Serine/arginine repetitive matrix protein 2 isoform X1 (srrm2), Danio rerio

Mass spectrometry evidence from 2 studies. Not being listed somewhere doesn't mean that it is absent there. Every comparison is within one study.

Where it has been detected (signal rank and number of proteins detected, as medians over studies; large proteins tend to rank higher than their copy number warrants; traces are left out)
  PAC2 cells: rank 3100 of 6400 (1 study)
  larval trunk: rank 3300 of 5700 (1 study)

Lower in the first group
  day 14 (stationary phase) vs day 8 (exponential phase) [zebrafish PAC2 embryonic cell line cultured cells]: 2.4× (n=4)
  day 28 (late stationary phase) vs day 4 (early exponential phase) [zebrafish PAC2 embryonic cell line cultured cells]: 1.7× (n=3)